# Autotaxin (ENPP2) in Homo sapiens

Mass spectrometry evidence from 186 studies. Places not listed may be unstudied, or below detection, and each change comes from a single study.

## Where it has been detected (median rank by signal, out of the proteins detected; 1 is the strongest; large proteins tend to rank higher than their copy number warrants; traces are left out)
• cerebrospinal fluid	no. 41 of 680 (34 studies, middle half 29 to 60)
• aqueous humor	no. 56 of 700 (7 studies, 26 to 69)
• vitreous humor	no. 74 of 600 (4 studies, 32 to 100)
• NP/inner annulus fibrosus	no. 140 of 990 (1 study)
• nucleus pulposus	no. 140 of 830 (1 study)
• inner annulus fibrosus	no. 180 of 970 (1 study)
• surgical drain fluid	no. 230 of 1700 (1 study)
• amniotic fluid	no. 240 of 1700 (2 studies, 210 to 280)
• outer annulus fibrosus	no. 340 of 1500 (1 study)
• blood serum	no. 200 of 410 (4 studies, 140 to 330)
• SK-N-BE(2) cells	no. 940 of 5600 (1 study)
• blood plasma	no. 330 of 610 (12 studies, middle half 260 to 380)
• retinal pigment epithelium	no. 1200 of 7100 (1 study)
• iPSC-derived retinal pigment epithelium	no. 1200 of 7600 (1 study)
• pancreatic islets	no. 1200 of 5200 (2 studies, 1100 to 1400)
• drain fluid	no. 680 of 1500 (1 study)
• SK-N-BE(2) cells (Homo sapiens with Human alphaherpesvirus 3)	no. 1600 of 5600 (1 study)
• pancreatic β-like cell spheroids	no. 1100 of 2400 (1 study)
• urine	no. 1100 of 2100 (4 studies, 850 to 1500)
• bronchoalveolar lavage fluid	no. 1100 of 2000 (1 study)
• paraganglioma	no. 1500 of 3500 (1 study)
• pancreatic neuroendocrine neoplasm	no. 2300 of 7000 (1 study)
• pancreas	no. 2100 of 5500 (2 studies, 56 to 4100)
• cerebral cortex	no. 2300 of 6100 (2 studies, 1700 to 2800)
• stem cell-derived islets	no. 2100 of 4700 (1 study)
• mesenchymal stem cells	no. 2700 of 6800 (1 study)
• choroid plexus organoids	no. 2800 of 6300 (1 study)
• aortic valve	no. 2400 of 3800 (1 study)
• HFFF-TERT fibroblasts	no. 3000 of 5700 (1 study)
• white matter	no. 3300 of 6900 (1 study)
• dermal fibroblasts	no. 3500 of 7500 (2 studies, 2900 to 4100)
• adrenal gland	no. 3200 of 6300 (1 study)
• MOLM-13 cells	no. 3100 of 5800 (1 study)
• CD4+CCR6+ T cells	no. 3000 of 5000 (1 study)
• frontal cortex	no. 3200 of 5500 (2 studies, 1700 to 4600)
• tonsil	no. 3000 of 5000 (1 study)
• KCNR cells	no. 4100 of 8700 (1 study)
• cultured adipocytes	no. 3400 of 6000 (1 study)
• intestinal epithelial cell monolayers	no. 3300 of 5500 (1 study)
• anterior lens capsule	no. 3400 of 5500 (1 study)
• pleura	no. 3500 of 5500 (1 study)
• SK-N-BE(2)-C cells	no. 3200 of 4700 (1 study)
• HFFF-TERT fibroblasts (Homo sapiens with Vaccinia virus)	no. 3700 of 5800 (1 study)
• foreskin fibroblasts	no. 4500 of 7200 (1 study)
• pancreatic tumor	no. 4800 of 8200 (2 studies, 4300 to 5200)
• midbrain organoids	no. 4200 of 6300 (1 study)
• synovial membrane	no. 4500 of 7000 (1 study)
• fibroblasts	no. 4800 of 7600 (1 study)
• mesangial cells	no. 4600 of 6800 (1 study)
• breast	no. 4900 of 7300 (1 study)
• hESC-derived organoids	no. 4900 of 7200 (1 study)
• prefrontal cortex	no. 5400 of 8500 (1 study)
• placenta barrier model	no. 5000 of 7200 (1 study)
• 1321N1 cells	no. 7200 of 11000 (1 study)

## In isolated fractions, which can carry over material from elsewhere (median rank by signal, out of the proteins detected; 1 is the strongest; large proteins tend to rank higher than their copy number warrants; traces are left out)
• LN-308 cells, culture medium	no. 4 of 1100 (1 study)
• cerebrospinal fluid, depleted of abundant proteins	no. 24 of 730 (4 studies, 16 to 45)
• aqueous humor, depleted of abundant proteins	no. 23 of 530 (1 study)
• dermal fibroblasts, culture medium	no. 40 of 1500 (2 studies, 36 to 45)
• cerebrospinal fluid, bead-enriched fraction	no. 33 of 880 (1 study)
• HS-5 cells, culture medium	no. 51 of 1900 (1 study)
• cerebrospinal fluid, extracellular vesicles	no. 46 of 1300 (1 study)
• LN-229 cells, culture medium	no. 21 of 200 (1 study)
• ASC52telo cells, extracellular vesicles	no. 99 of 3700 (1 study)
• bone marrow mesenchymal stromal cells, culture medium	no. 82 of 1900 (1 study)
• blood vessel organoids, secretome	no. 45 of 510 (1 study)
• adipose-derived mesenchymal stromal cells, culture medium	no. 60 of 870 (4 studies, 50 to 230)
• pancreatic stellate cells, culture medium	no. 71 of 1100 (1 study)
• adipocytes, culture medium	no. 93 of 1600 (1 study)
• vitreous humor, depleted of abundant proteins	no. 40 of 210 (1 study)
• retinal pigment epithelium, mitochondria-enriched fraction	no. 190 of 4100 (1 study)
• adipose-derived mesenchymal stem cells, culture medium	no. 52 of 270 (1 study)
• stem cells from human exfoliated deciduous teeth, culture medium	no. 150 of 2100 (1 study)
• osteochondral explant culture medium, culture medium	no. 85 of 450 (1 study)
• dental pulp stem cells, culture medium	no. 200 of 2300 (1 study)
• WI-26 fibroblasts, culture medium	no. 190 of 2000 (1 study)
• amniotic fluid, depleted of abundant proteins (Homo sapiens with Human cytomegalovirus)	no. 140 of 960 (1 study)
• glioblastoma cells, culture medium	no. 240 of 2300 (2 studies, 96 to 390)
• HCC4018 cells, culture medium	no. 200 of 1500 (1 study)
• iPSC-derived astrocytes, culture medium	no. 300 of 3100 (1 study)
• blood serum, depleted of abundant proteins	no. 190 of 1100 (3 studies, 130 to 300)
• HEK293T cells, culture medium	no. 230 of 1600 (1 study)
• blood plasma, depleted of abundant proteins	no. 210 of 1300 (8 studies, middle half 200 to 260)
• adipose-derived stem cells, culture medium	no. 180 of 700 (1 study)
• Huh7 cells, culture medium	no. 270 of 1400 (1 study)
• spinal microtissues, culture medium	no. 230 of 830 (1 study)
• 1411H cells, culture medium	no. 260 of 990 (1 study)
• breast fibroblasts, extracellular vesicles	no. 280 of 1100 (1 study)
• cerebral organoids, extracellular vesicles	no. 340 of 1300 (1 study)
• mesenchymal stromal cells, extracellular vesicles	no. 470 of 2200 (1 study)
• MDA-MB-231 cells, culture medium	no. 560 of 2700 (1 study)
• brain microvascular endothelial cells, extracellular vesicles	no. 430 of 1500 (1 study)
• Man-13 embryonic stem cells, culture medium	no. 560 of 2300 (1 study)
• SW480 cells, culture medium	no. 1500 of 5100 (1 study)
• fibroblasts, organelles (Homo sapiens with Murine respirovirus)	no. 1800 of 6700 (1 study)

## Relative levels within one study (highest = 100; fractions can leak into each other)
• NCI-H1437 cells culture medium 100, NCI-H23 cells culture medium 31, NCI-H1975 cells culture medium 22

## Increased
• embryoid body differentiation vs undifferentiated stem cells — embryoid bodies differentiated from human H9 embryonic stem cells vs human H9 embryonic stem cells — 1.3× (n=3)
• Sendai virus (8 h) vs uninfected — human fibroblast cells — 1.5× (n=2)
• MG132 (from 2 h after infection) vs no MG132, in vaccinia virus infection at 12 h — human HFFF-TERT fibroblasts — 1.4× (n=3)
• vaccinia virus infection (18 h) vs mock — human HFFF-TERT fibroblasts, cell-surface glycoprotein enrichment — 5× (n=2)
• 10 mM FAC vs untreated — human Huh7 hepatoma cells — 1.9× (n=4)
• 10 mM FAC with copper vs untreated — human Huh7 hepatoma cells — 1.8× (n=4)
• DMAG-17 (3 days) vs untreated — proliferative early-passage human IMR90 lung fibroblasts — 1.6× (n=3)
• induced hepatocytes vs iPSCs, both control — induced hepatocytes differentiated from human iPSCs in culture vs human induced pluripotent stem cells — 2× (n=5)
• day 7 of differentiation vs day 0 iPSCs — human Ff-I01 iPSCs differentiated into hepatocyte-like cells in 2D culture — 2.3× (n=3)
• day 9 of differentiation vs day 0 iPSCs — human Ff-I01 iPSCs differentiated into hepatocyte-like cells in 2D culture — 4.8× (n=3)
• day 11 of differentiation vs day 0 iPSCs — human Ff-I01 iPSCs differentiated into hepatocyte-like cells in 2D culture — 5.3× (n=3)
• day 13 of differentiation vs day 0 iPSCs — human Ff-I01 iPSCs differentiated into hepatocyte-like cells in 2D culture — 8× (n=3); this study has 2 more such comparisons
• retinoic acid in 3% FBS for 6 days vs undifferentiated — human SH-SY5Y neuroblastoma cells — 3.5× (n=3)
• EZH2 inhibitor vs DMSO — human SU-DHL-6 diffuse large B cell lymphoma cells — 2.9× (n=4)
• DOT1L inhibitor plus EZH2 inhibitor vs DMSO — human SU-DHL-6 diffuse large B cell lymphoma cells — 3.8× (n=4)
• metastatic vs primary tumour — fresh frozen synovial sarcoma tumours from patients — 2.3× (n=3)
• reconditioning with whole blood vs decellularized — tissue-engineered human veins — 1.9× (n=15)
• GRASP55 knockout vs wild type — secreted proteins in culture medium of human WI-26 fibroblasts — 2.9× (n=4)

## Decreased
• delivery vs third trimester of pregnancy — serum from mothers in a mother-infant cohort — 3.2× (n=22)
• 3 months postpartum vs third trimester of pregnancy — serum from mothers in a mother-infant cohort — 5.3× (n=22)
• CHIR99021 vs untreated — concentrated conditioned medium of human bone marrow-derived multipotent stromal cells cultured in serum-free medium — 1.5× (n=4)
• CHIR99021 plus IFN-gamma vs untreated — concentrated conditioned medium of human bone marrow-derived multipotent stromal cells cultured in serum-free medium — 1.6× (n=4)
• triple-negative breast tumor vs matched adjacent non-tumor tissue — surgically resected breast tissue from patients with triple-negative breast cancer — 2.5× (n=9)
• 1% blood spike-in vs no blood — cerebrospinal fluid from human donors — 3.2× (n=4)
• subarachnoid hemorrhage vs control — cerebrospinal fluid from human patients — 1.5× (n=4)
• 14 days of differentiation (PBS) vs undifferentiated — human neural stem cells differentiated in culture for 14 days vs human neural stem cells in culture — 1.9× (n=3)
• HSV-1 infection 36 h vs 0 h — human gingival fibroblasts cultured in vitro — 1.6× (n=3)
• MVA infection (4 h) vs mock-infected — human HFFF-TERT telomerase-immortalised foreskin fibroblasts — 2.1× (n=2)
• MVA infection (8 h) vs mock-infected — human HFFF-TERT telomerase-immortalised foreskin fibroblasts — 2.6× (n=2)
• MVA infection (12 h) vs mock-infected — human HFFF-TERT telomerase-immortalised foreskin fibroblasts — 3.5× (n=2)
• MVA infection (18 h) vs mock-infected — human HFFF-TERT telomerase-immortalised foreskin fibroblasts — 2.6× (n=2)
• MVA infection with cytosine arabinoside (18 h) vs mock-infected — human HFFF-TERT telomerase-immortalised foreskin fibroblasts — 2× (n=2)
• 5 uM alpha-amanitin (24 h) vs DMSO control — secretome (conditioned medium) of human Huh-7 cells — 2.3× (n=2)
• Inflachromene (5 days) vs untreated — proliferative early-passage human IMR90 lung fibroblasts — 4.8× (n=3)
• iPSC 201B7 vs parental dermal fibroblasts — human induced pluripotent stem cells 201B7 vs human dermal fibroblasts HDF1388 in culture — quantified only in Fibroblasts (n=3)
• palbociclib (7 days) vs DMSO — serum-free culture medium of human MDA-MB-231 breast cancer cells — 1.8× (n=3)
• 12 h after enzymatic dissociation vs undissociated monolayer — human induced pluripotent stem cell-derived retinal pigment epithelium monolayers — 1.8× (n=3)
• rosiglitazone vs DMSO (8 days) — in vitro differentiated human SGBS adipocytes — 2× (n=3)
• VZV infection (48 h) vs uninfected — human SK-N-BE2 neuroblastoma cells — 2.1× (n=12)
• proliferative diabetic retinopathy vs age-related macular degeneration — vitreous humor of patients undergoing vitrectomy, depleted of abundant proteins — 1.6× (n=3)

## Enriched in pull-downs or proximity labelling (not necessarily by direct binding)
• AHA-labeled newly synthesized protein enrichment vs methionine-only negative control, both untreated — newly synthesized proteins enriched by click chemistry from culture medium of human A375 melanoma cells — quantified only in AHA control (n=4)
• biotinylated glycoproteins vs non-biotinylated background, parental cells — culture medium of human 293T cells — 5× (n=4)
• biotinylated glycoproteins vs non-biotinylated background, TECPR2 mutant cells — culture medium of human 293T cells — 6.2× (n=4)

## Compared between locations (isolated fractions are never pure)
• isolated cerebral vessels vs bulk cortical tissue — cortical brain tissue of healthy adult humans — 4.7× lower (n=4)
• cultured fibroblasts vs cultured keratinocytes — Homo sapiens — 100× lower (n=5)
• extracellular vesicle fraction vs soluble factor fraction — serum-free conditioned medium of human MRC5 lung fibroblasts — 68× higher (n=5)
• islets vs exocrine tissue, non-pregnant — Homo sapiens — 11× higher (n=6)